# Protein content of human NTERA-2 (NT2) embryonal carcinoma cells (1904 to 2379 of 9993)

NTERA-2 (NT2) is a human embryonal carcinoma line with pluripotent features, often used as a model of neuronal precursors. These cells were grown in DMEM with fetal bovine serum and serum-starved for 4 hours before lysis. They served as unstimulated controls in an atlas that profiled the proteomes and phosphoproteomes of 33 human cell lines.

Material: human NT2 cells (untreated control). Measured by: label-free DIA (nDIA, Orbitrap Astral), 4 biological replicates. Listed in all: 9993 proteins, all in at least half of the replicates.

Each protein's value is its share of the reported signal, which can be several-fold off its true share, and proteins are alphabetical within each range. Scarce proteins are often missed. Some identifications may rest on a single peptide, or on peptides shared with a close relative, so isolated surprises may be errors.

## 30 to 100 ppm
- AARSD1 Alanyl-tRNA editing protein Aarsd1
- AATF Protein AATF
- ABCD3 ATP-binding cassette sub-family D member 3
- ABCF2 ATP-binding cassette sub-family F member 2
- ABCF3 ATP-binding cassette sub-family F member 3
- ABI2 Abl interactor 2
- ACACA Acetyl-CoA carboxylase 1
- ACADVL Very long-chain specific acyl-CoA dehydrogenase, mitochondrial
- ACBD3 Golgi resident protein GCP60
- ACOT13 Acyl-coenzyme A thioesterase 13
- ACOT9 Acyl-coenzyme A thioesterase 9, mitochondrial
- ACTBL2 Beta-actin-like protein 2
- AGFG1 Arf-GAP domain and FG repeat-containing protein 1
- AHCTF1 Protein ELYS
- AIP AH receptor-interacting protein
- AMPD2 AMP deaminase 2
- ANAPC7 Anaphase-promoting complex subunit 7
- ANKRD17 Ankyrin repeat domain-containing protein 17
- ANXA11 Annexin A11
- AP3M1 AP-3 complex subunit mu-1
- APP Amyloid-beta precursor protein
- AQR RNA helicase aquarius
- ARFGAP2 ADP-ribosylation factor GTPase-activating protein 2
- ARHGAP17 Rho GTPase-activating protein 17
- ARHGEF2 Rho guanine nucleotide exchange factor 2
- ARID1A AT-rich interactive domain-containing protein 1A
- ARL6IP5 PRA1 family protein 3
- ARL8A ADP-ribosylation factor-like protein 8A
- ARL8B ADP-ribosylation factor-like protein 8B
- ARPP19 cAMP-regulated phosphoprotein 19
- ATG4B Cysteine protease ATG4B
- ATL3 Atlastin-3
- ATP13A1 Endoplasmic reticulum transmembrane helix translocase
- ATP5IF1 ATPase inhibitor, mitochondrial
- ATP6AP1 V-type proton ATPase subunit S1
- ATP6V0A1 V-type proton ATPase 116 kDa subunit a 1
- ATP6V1H V-type proton ATPase subunit H
- BCL2L1 Bcl-2-like protein 1
- BDH2 Dehydrogenase/reductase SDR family member 6
- BOP1 Ribosome biogenesis protein BOP1
- BPNT1 3'(2'),5'-bisphosphate nucleotidase 1
- BRD4 Bromodomain-containing protein 4
- C1orf122 Uncharacterized protein C1orf122
- C1orf52 UPF0690 protein C1orf52
- CALB1 Calbindin
- CBX1 Chromobox protein homolog 1
- CCDC12 Coiled-coil domain-containing protein 12
- CCDC134 Coiled-coil domain-containing protein 134
- CCDC86 Coiled-coil domain-containing protein 86
- CD47 Leukocyte surface antigen CD47
- CDC27 Cell division cycle protein 27 homolog
- CDC34 Ubiquitin-conjugating enzyme E2 R1
- CDH1 Cadherin-1
- CDK11B Cyclin-dependent kinase 11B
- CDK12 Cyclin-dependent kinase 12
- CDK16 Cyclin-dependent kinase 16
- CEP170 Centrosomal protein of 170 kDa
- CFAP20 Cilia- and flagella-associated protein 20
- CHAMP1 Chromosome alignment-maintaining phosphoprotein 1
- CHMP1A Charged multivesicular body protein 1a
- CHMP7 Charged multivesicular body protein 7
- CHRAC1 Chromatin accessibility complex protein 1
- CIP2A Protein CIP2A
- CLUH Clustered mitochondria protein homolog
- CMC1 COX assembly mitochondrial protein homolog
- CMC2 COX assembly mitochondrial protein 2 homolog
- CMSS1 Protein CMSS1
- CNOT2 CCR4-NOT transcription complex subunit 2
- CNOT9 CCR4-NOT transcription complex subunit 9
- COA6 Cytochrome c oxidase assembly factor 6 homolog
- COA7 Cytochrome c oxidase assembly factor 7
- COPS7B COP9 signalosome complex subunit 7b
- COPS8 COP9 signalosome complex subunit 8
- COX20 Cytochrome c oxidase assembly protein COX20, mitochondrial
- CPNE3 Copine-3
- CPPED1 Serine/threonine-protein phosphatase CPPED1
- CPS1 Carbamoyl-phosphate synthase [ammonia], mitochondrial
- CPT2 Carnitine O-palmitoyltransferase 2, mitochondrial
- CRIP2 Cysteine-rich protein 2
- CSNK1A1 Casein kinase I isoform alpha
- CSNK2A2 Casein kinase II subunit alpha'
- CSNK2B Casein kinase II subunit beta
- CSTF1 Cleavage stimulation factor subunit 1
- CSTF2T Cleavage stimulation factor subunit 2 tau variant
- CSTF3 Cleavage stimulation factor subunit 3
- CUL1 Cullin-1
- CWC15 Spliceosome-associated protein CWC15 homolog
- CYP2S1 Cytochrome P450 2S1
- DCAF13 DDB1- and CUL4-associated factor 13
- DCAKD Dephospho-CoA kinase domain-containing protein
- DCK Deoxycytidine kinase
- DCTN1 Dynactin subunit 1
- DCXR L-xylulose reductase
- DDI2 Protein DDI1 homolog 2
- DDX41 Probable ATP-dependent RNA helicase DDX41
- DDX49 Probable ATP-dependent RNA helicase DDX49
- DECR1 2,4-dienoyl-CoA reductase [(3E)-enoyl-CoA-producing], mitochondrial
- DEDD Death effector domain-containing protein
- DHX57 Putative ATP-dependent RNA helicase DHX57
- DHX8 ATP-dependent RNA helicase DHX8
- DIDO1 Death-inducer obliterator 1
- DLG1 Disks large homolog 1
- DNAJC2 DnaJ homolog subfamily C member 2
- DNAJC3 DnaJ homolog subfamily C member 3
- DNASE2 Deoxyribonuclease-2-alpha
- DNPH1 5-hydroxymethyl-dUMP N-hydrolase
- DPF2 Zinc finger protein ubi-d4
- DPM3 Dolichol-phosphate mannosyltransferase subunit 3
- DPP9 Dipeptidyl peptidase 9
- DSG2 Desmoglein-2
- EDC3 Enhancer of mRNA-decapping protein 3
- EHD1 EH domain-containing protein 1
- EIF1 Eukaryotic translation initiation factor 1
- EIF2B4 Translation initiation factor eIF2B subunit delta
- EIF2B5 Translation initiation factor eIF2B subunit epsilon
- EMC2 ER membrane protein complex subunit 2
- EPHA2 Ephrin type-A receptor 2
- EPS15 Epidermal growth factor receptor substrate 15
- ERGIC3 Endoplasmic reticulum-Golgi intermediate compartment protein 3
- ERLIN1 Erlin-1
- ESYT2 Extended synaptotagmin-2
- ETHE1 Persulfide dioxygenase ETHE1, mitochondrial
- EXOSC10 Exosome complex component 10
- EXOSC2 Exosome complex component RRP4
- EXOSC7 Exosome complex component RRP42
- EXOSC8 Exosome complex component RRP43
- EXOSC9 Exosome complex component RRP45
- FERMT2 Fermitin family homolog 2
- FHL2 Four and a half LIM domains protein 2
- FIP1L1 Pre-mRNA 3'-end-processing factor FIP1
- FIS1 Mitochondrial fission 1 protein
- FKBP2 Peptidyl-prolyl cis-trans isomerase FKBP2
- FKBP9 Peptidyl-prolyl cis-trans isomerase FKBP9
- FLOT2 Flotillin-2
- FOXRED1 FAD-dependent oxidoreductase domain-containing protein 1
- GADD45GIP1 Large ribosomal subunit protein mL64
- GALK1 Galactokinase
- GATAD2B Transcriptional repressor p66-beta
- GFUS GDP-L-fucose synthase
- GGA2 ADP-ribosylation factor-binding protein GGA2
- GINS2 DNA replication complex GINS protein PSF2
- GLB1 Beta-galactosidase
- GLMN Glomulin
- GM2A Ganglioside GM2 activator
- GMPPB Mannose-1-phosphate guanylyltransferase catalytic subunit beta
- GNG12 Guanine nucleotide-binding protein G(I)/G(S)/G(O) subunit gamma-12
- GNL1 Guanine nucleotide-binding protein-like 1
- GOLM1 Golgi membrane protein 1
- GOLT1B Vesicle transport protein GOT1B
- GORASP2 Golgi reassembly-stacking protein 2
- GPKOW G-patch domain and KOW motifs-containing protein
- GPN1 GPN-loop GTPase 1
- GRB2 Growth factor receptor-bound protein 2
- GRWD1 Glutamate-rich WD repeat-containing protein 1
- GSS Glutathione synthetase
- GTF2F2 General transcription factor IIF subunit 2
- GTF3C4 General transcription factor 3C polypeptide 4
- GTF3C5 General transcription factor 3C polypeptide 5
- GYS1 Glycogen [starch] synthase, muscle
- HAT1 Histone acetyltransferase type B catalytic subunit
- HDGFL3 Hepatoma-derived growth factor-related protein 3
- HEATR3 HEAT repeat-containing protein 3
- HELLS Lymphoid-specific helicase
- HEXA Beta-hexosaminidase subunit alpha
- HIGD1A HIG1 domain family member 1A, mitochondrial
- HINT1 Adenosine 5'-monophosphoramidase HINT1
- HMMR Hyaluronan mediated motility receptor
- HMOX2 Heme oxygenase 2
- HNRNPLL Heterogeneous nuclear ribonucleoprotein L-like
- HSP90AB4P Putative heat shock protein HSP 90-beta 4
- HSPA13 Heat shock 70 kDa protein 13
- HSPA1L Heat shock 70 kDa protein 1-like
- HSPA4L Heat shock 70 kDa protein 4L
- HSPBP1 Hsp70-binding protein 1
- HYPK Huntingtin-interacting protein K
- IGBP1 Immunoglobulin-binding protein 1
- IGF2R Cation-independent mannose-6-phosphate receptor
- IKBIP Inhibitor of nuclear factor kappa-B kinase-interacting protein
- ILK Scaffold protein ILK
- ILKAP Integrin-linked kinase-associated serine/threonine phosphatase 2C
- ILVBL 2-hydroxyacyl-CoA lyase 2
- IMPDH1 Inosine-5'-monophosphate dehydrogenase 1
- INTS11 Integrator complex subunit 11
- INTS13 Integrator complex subunit 13
- IPO8 Importin-8
- IQGAP2 Ras GTPase-activating-like protein IQGAP2
- IRF2BPL Probable E3 ubiquitin-protein ligase IRF2BPL
- ITSN1 Intersectin-1
- IWS1 Protein IWS1 homolog
- JUP Junction plakoglobin
- KDM1A Lysine-specific histone demethylase 1A
- KIF4A Chromosome-associated kinesin KIF4A
- KPNA4 Importin subunit alpha-3
- KRAS GTPase KRas
- KTN1 Kinectin
- KYAT3 Kynurenine--oxoglutarate transaminase 3
- LACTB2 Endoribonuclease LACTB2
- LAMB1 Laminin subunit beta-1
- LAMC1 Laminin subunit gamma-1
- LANCL2 LanC-like protein 2
- LARP4B La-related protein 4B
- LARS2 Leucine--tRNA ligase, mitochondrial
- LCLAT1 Lysocardiolipin acyltransferase 1
- LEMD3 Inner nuclear membrane protein Man1
- LGALS3 Galectin-3
- LIG1 DNA ligase 1
- LIG3 DNA ligase 3
- LRRFIP1 Leucine-rich repeat flightless-interacting protein 1
- LSG1 Large subunit GTPase 1 homolog
- LSM12 Protein LSM12
- LSM14B Protein LSM14 homolog B
- LTV1 Protein LTV1 homolog
- LUZP1 Leucine zipper protein 1
- LYAR Cell growth-regulating nucleolar protein
- LYPLA2 Acyl-protein thioesterase 2
- LZIC Protein LZIC
- MACF1 Microtubule-actin cross-linking factor 1, isoforms 1/2/3/4/5
- MAGOH Protein mago nashi homolog
- MAGT1 Dolichyl-diphosphooligosaccharide--protein glycosyltransferase subunit MAGT1
- MAP1S Microtubule-associated protein 1S
- MAP7D1 MAP7 domain-containing protein 1
- MAPK10 Mitogen-activated protein kinase 10
- MAPK1IP1L MAPK-interacting and spindle-stabilizing protein-like
- MAPRE2 Microtubule-associated protein RP/EB family member 2
- MCRIP1 Mapk-regulated corepressor-interacting protein 1
- MED20 Mediator of RNA polymerase II transcription subunit 20
- METTL13 eEF1A lysine and N-terminal methyltransferase
- METTL3 N(6)-adenosine-methyltransferase catalytic subunit METTL3
- MINPP1 Multiple inositol polyphosphate phosphatase 1
- MLF2 Myeloid leukemia factor 2
- MRPL1 Large ribosomal subunit protein uL1m
- MRPL15 Large ribosomal subunit protein uL15m
- MRPL18 Large ribosomal subunit protein uL18m
- MRPL19 Large ribosomal subunit protein bL19m
- MRPL22 Large ribosomal subunit protein uL22m
- MRPL24 Large ribosomal subunit protein uL24m
- MRPL3 Large ribosomal subunit protein uL3m
- MRPL37 Large ribosomal subunit protein mL37
- MRPL38 Large ribosomal subunit protein mL38
- MRPL4 Large ribosomal subunit protein uL4m
- MRPL49 Large ribosomal subunit protein mL49
- MRPL50 Large ribosomal subunit protein mL50
- MRPL53 Large ribosomal subunit protein mL53
- MRPS15 Small ribosomal subunit protein uS15m
- MRPS17 Small ribosomal subunit protein uS17m
- MRPS22 Small ribosomal subunit protein mS22
- MTX2 Metaxin-2
- MVD Diphosphomevalonate decarboxylase
- MYL3 Myosin light chain 3
- MYO1C Unconventional myosin-Ic
- NAA10 N-alpha-acetyltransferase 10
- NAPRT Nicotinate phosphoribosyltransferase
- NAV3 Neuron navigator 3
- NCBP2 Nuclear cap-binding protein subunit 2
- NCK1 SH2/SH3 adapter protein NCK1
- NDUFA2 NADH dehydrogenase [ubiquinone] 1 alpha subcomplex subunit 2
- NDUFA8 NADH dehydrogenase [ubiquinone] 1 alpha subcomplex subunit 8
- NDUFAB1 Acyl carrier protein, mitochondrial
- NDUFAF4 NADH dehydrogenase [ubiquinone] 1 alpha subcomplex assembly factor 4
- NDUFB9 NADH dehydrogenase [ubiquinone] 1 beta subcomplex subunit 9
- NDUFC2 NADH dehydrogenase [ubiquinone] 1 subunit C2
- NDUFS2 NADH dehydrogenase [ubiquinone] iron-sulfur protein 2, mitochondrial
- NDUFS4 NADH dehydrogenase [ubiquinone] iron-sulfur protein 4, mitochondrial
- NDUFV1 NADH dehydrogenase [ubiquinone] flavoprotein 1, mitochondrial
- NECTIN2 Nectin-2
- NEK9 Serine/threonine-protein kinase Nek9
- NELFA Negative elongation factor A
- NELFE Negative elongation factor E
- NFIA Nuclear factor 1 A-type
- NHP2 H/ACA ribonucleoprotein complex subunit 2
- NIFK MKI67 FHA domain-interacting nucleolar phosphoprotein
- NIT2 Omega-amidase NIT2
- NME4 Nucleoside diphosphate kinase, mitochondrial
- NOC3L Nucleolar complex protein 3 homolog
- NOL11 Nucleolar protein 11
- NOL7 U3 small nucleolar RNA-associated protein NOL7
- NOP14 Nucleolar protein 14
- NSUN5 28S rRNA (cytosine-C(5))-methyltransferase
- NT5C2 Cytosolic purine 5'-nucleotidase
- NUCB1 Nucleobindin-1
- NUCKS1 Nuclear ubiquitous casein and cyclin-dependent kinase substrate 1
- NUDT1 Oxidized purine nucleoside triphosphate hydrolase
- NUDT4 Diphosphoinositol polyphosphate phosphohydrolase 2
- NUFIP2 FMR1-interacting protein NUFIP2
- NUP210 Nuclear pore membrane glycoprotein 210
- NUP54 Nucleoporin p54
- NUP85 Nuclear pore complex protein Nup85
- NUP88 Nuclear pore complex protein Nup88
- NXF1 Nuclear RNA export factor 1
- NXN Nucleoredoxin
- OGDH 2-oxoglutarate dehydrogenase complex component E1
- OGFR Opioid growth factor receptor
- OGT UDP-N-acetylglucosamine--peptide N-acetylglucosaminyltransferase 110 kDa subunit
- ORMDL1 ORM1-like protein 1
- OSBP Oxysterol-binding protein 1
- OSBPL10 Oxysterol-binding protein-related protein 10
- OSGEP tRNA N6-adenosine threonylcarbamoyltransferase
- PALM2AKAP2 PALM2-AKAP2 fusion protein
- PAM16 Mitochondrial import inner membrane translocase subunit TIM16
- PAPOLA Poly(A) polymerase alpha
- PDCL3 Phosducin-like protein 3
- PDLIM5 PDZ and LIM domain protein 5
- PDLIM7 PDZ and LIM domain protein 7
- PDS5B Sister chromatid cohesion protein PDS5 homolog B
- PDXDC1 Pyridoxal-dependent decarboxylase domain-containing protein 1
- PDZD11 PDZ domain-containing protein 11
- PGM2 Phosphopentomutase
- PGM3 Phosphoacetylglucosamine mutase
- PGM5 Phosphoglucomutase-like protein 5
- PGR Progesterone receptor
- PHAX Phosphorylated adapter RNA export protein
- PHF6 PHD finger protein 6
- PHPT1 14 kDa phosphohistidine phosphatase
- PIH1D1 PIH1 domain-containing protein 1
- PIPOX Peroxisomal sarcosine oxidase
- PIR Pirin
- PKP2 Plakophilin-2
- PLCB3 1-phosphatidylinositol 4,5-bisphosphate phosphodiesterase beta-3
- PLCG1 1-phosphatidylinositol 4,5-bisphosphate phosphodiesterase gamma-1
- PLOD2 Procollagen-lysine,2-oxoglutarate 5-dioxygenase 2
- PLOD3 Multifunctional procollagen lysine hydroxylase and glycosyltransferase LH3
- PLPBP Pyridoxal phosphate homeostasis protein
- PNO1 RNA-binding protein PNO1
- PNPO Pyridoxine-5'-phosphate oxidase
- POLD3 DNA polymerase delta subunit 3
- POLDIP2 Polymerase delta-interacting protein 2
- POLR1C DNA-directed RNA polymerases I and III subunit RPAC1
- POLR1E DNA-directed RNA polymerase I subunit RPA49
- POLR2A DNA-directed RNA polymerase II subunit RPB1
- POLR2C DNA-directed RNA polymerase II subunit RPB3
- POLR2J DNA-directed RNA polymerase II subunit RPB11-a
- POP1 Ribonucleases P/MRP protein subunit POP1
- POTEF POTE ankyrin domain family member F
- PPAN Suppressor of SWI4 1 homolog
- PPCS Phosphopantothenate--cysteine ligase
- PPFIBP1 Liprin-beta-1
- PPIL4 Peptidyl-prolyl cis-trans isomerase-like 4
- PPP1R14B Protein phosphatase 1 regulatory subunit 14B
- PPP2R1B Serine/threonine-protein phosphatase 2A 65 kDa regulatory subunit A beta isoform
- PPP2R5D Serine/threonine-protein phosphatase 2A 56 kDa regulatory subunit delta isoform
- PPP2R5E Serine/threonine-protein phosphatase 2A 56 kDa regulatory subunit epsilon isoform
- PRAF2 PRA1 family protein 2
- PRKRA Interferon-inducible double-stranded RNA-dependent protein kinase activator A
- PRPF38B Pre-mRNA-splicing factor 38B
- PRPS1 Ribose-phosphate pyrophosphokinase 1
- PRPSAP2 Phosphoribosyl pyrophosphate synthase-associated protein 2
- PSME3IP1 PSME3-interacting protein
- PTBP3 Polypyrimidine tract-binding protein 3
- PTCD3 Small ribosomal subunit protein mS39
- PTGES2 Prostaglandin E synthase 2
- PTK2 Focal adhesion kinase 1
- PTK7 Inactive tyrosine-protein kinase 7
- PTP4A2 Protein tyrosine phosphatase type IVA 2
- PTRH2 Peptidyl-tRNA hydrolase 2, mitochondrial
- PUM1 Pumilio homolog 1
- PYGL Glycogen phosphorylase, liver form
- QTRT1 Queuine tRNA-ribosyltransferase catalytic subunit 1
- RAB35 Ras-related protein Rab-35
- RAB8A Ras-related protein Rab-8A
- RAE1 mRNA export factor RAE1
- RAF1 RAF proto-oncogene serine/threonine-protein kinase
- RANBP17 Ran-binding protein 17
- RAP2B Ras-related protein Rap-2b
- RBM15 RNA-binding protein 15
- RBM22 Pre-mRNA-splicing factor RBM22
- RBM27 RNA-binding protein 27
- RBP1 Retinol-binding protein 1
- RBPJ Recombining binding protein suppressor of hairless
- RDH14 Retinol dehydrogenase 14
- RFC3 Replication factor C subunit 3
- RFT1 Man(5)GlcNAc(2)-PP-dolichol translocation protein RFT1
- RHOG Rho-related GTP-binding protein RhoG
- RNF114 E3 ubiquitin-protein ligase RNF114
- RNF20 E3 ubiquitin-protein ligase BRE1A
- RNMT mRNA cap guanine-N(7) methyltransferase
- RP2 Protein XRP2
- RPAP3 RNA polymerase II-associated protein 3
- RPF1 Ribosome production factor 1
- RTCA RNA 3'-terminal phosphate cyclase
- SBNO1 Protein strawberry notch homolog 1
- SCO1 Protein SCO1 homolog, mitochondrial
- SDC4 Syndecan-4
- SDCBP Syntenin-1
- SDF4 45 kDa calcium-binding protein
- SEC63 Translocation protein SEC63 homolog
- SEH1L Nucleoporin SEH1
- SEPTIN6 Septin-6
- SH3GL1 Endophilin-A2
- SH3GLB1 Endophilin-B1
- SH3PXD2B SH3 and PX domain-containing protein 2B
- SHMT1 Serine hydroxymethyltransferase, cytosolic
- SIN3A Paired amphipathic helix protein Sin3a
- SKIC8 Superkiller complex protein 8
- SLC25A22 Mitochondrial glutamate carrier 1
- SLC29A1 Equilibrative nucleoside transporter 1
- SLC39A14 Metal cation symporter ZIP14
- SMAP Small acidic protein
- SMARCD1 SWI/SNF-related matrix-associated actin-dependent regulator of chromatin subfamily D member 1
- SMARCE1 SWI/SNF-related matrix-associated actin-dependent regulator of chromatin subfamily E member 1
- SMCHD1 Structural maintenance of chromosomes flexible hinge domain-containing protein 1
- SMNDC1 Survival of motor neuron-related-splicing factor 30
- SNX12 Sorting nexin-12
- SNX3 Sorting nexin-3
- SPCS3 Signal peptidase complex subunit 3
- SPIN1 Spindlin-1
- SQSTM1 Sequestosome-1
- SRPRA Signal recognition particle receptor subunit alpha
- SRSF5 Serine/arginine-rich splicing factor 5
- STAT3 Signal transducer and activator of transcription 3
- STK26 Serine/threonine-protein kinase 26
- STOM Stomatin
- STX7 Syntaxin-7
- STXBP3 Syntaxin-binding protein 3
- SUCLA2 Succinate--CoA ligase [ADP-forming] subunit beta, mitochondrial
- SUCLG1 Succinate--CoA ligase [ADP/GDP-forming] subunit alpha, mitochondrial
- SUCLG2 Succinate--CoA ligase [GDP-forming] subunit beta, mitochondrial
- SUMF2 Inactive C-alpha-formylglycine-generating enzyme 2
- SUPT4H1 Transcription elongation factor SPT4
- SUPT5H Transcription elongation factor SPT5
- SURF6 Surfeit locus protein 6
- TBCD Tubulin-specific chaperone D
- TCEA2 Transcription elongation factor A protein 2
- TEX10 Testis-expressed protein 10
- TFCP2 Alpha-globin transcription factor CP2
- THUMPD3 tRNA (guanine(6)-N(2))-methyltransferase THUMP3
- TIMM8B Mitochondrial import inner membrane translocase subunit Tim8 B
- TIPRL TIP41-like protein
- TJP2 Tight junction protein 2
- TLE1 Transducin-like enhancer protein 1
- TM9SF3 Transmembrane 9 superfamily member 3
- TMA16 Translation machinery-associated protein 16
- TMA7B Translation machinery-associated protein 7B
- TMEM126A Transmembrane protein 126A
- TMEM97 Sigma intracellular receptor 2
- TMT1A Thiol S-methyltransferase TMT1A
- TMUB1 Transmembrane and ubiquitin-like domain-containing protein 1
- TOE1 Target of EGR1 protein 1
- TOR1AIP2 Torsin-1A-interacting protein 2
- TP53RK EKC/KEOPS complex subunit TP53RK
- TRIM33 E3 ubiquitin-protein ligase TRIM33
- TRMT1L tRNA (guanine(27)-N(2))-dimethyltransferase
- TSFM Elongation factor Ts, mitochondrial
- TWF1 Twinfilin-1
- UBA5 Ubiquitin-like modifier-activating enzyme 5
- UBA6 Ubiquitin-like modifier-activating enzyme 6
- UBE2R2 Ubiquitin-conjugating enzyme E2 R2
- UBE2S Ubiquitin-conjugating enzyme E2 S
- UBLCP1 Ubiquitin-like domain-containing CTD phosphatase 1
- UBXN7 UBX domain-containing protein 7
- UFL1 E3 UFM1-protein ligase 1
- UFM1 Ubiquitin-fold modifier 1
- UPF3B Regulator of nonsense transcripts 3B
- USP11 Ubiquitin carboxyl-terminal hydrolase 11
- USP9X Ubiquitin carboxyl-terminal hydrolase 9X
- UTP20 Small subunit processome component 20 homolog
- UTP4 U3 small nucleolar RNA-associated protein 4 homolog
- VAC14 Protein VAC14 homolog
- WASF2 Actin-binding protein WASF2
- WASHC5 WASH complex subunit 5
- WDHD1 WD repeat and HMG-box DNA-binding protein 1
- WDR26 WD repeat-containing protein 26
- WDR33 pre-mRNA 3' end processing protein WDR33
- WDR36 WD repeat-containing protein 36
- WDR72 WD repeat-containing protein 72
- WDR82 WD repeat-containing protein 82
- WNK1 Serine/threonine-protein kinase WNK1
- XPNPEP1 Xaa-Pro aminopeptidase 1
- YRDC Threonylcarbamoyl-AMP synthase
- ZC3H14 Zinc finger CCCH domain-containing protein 14
- ZC3H15 Zinc finger CCCH domain-containing protein 15
- ZC3HAV1 Zinc finger CCCH-type antiviral protein 1
- ZFR Zinc finger RNA-binding protein
- ZNF140 Zinc finger protein 140
- ZNF638 Zinc finger protein 638
- ZPR1 Zinc finger protein ZPR1
- ZW10 Centromere/kinetochore protein zw10 homolog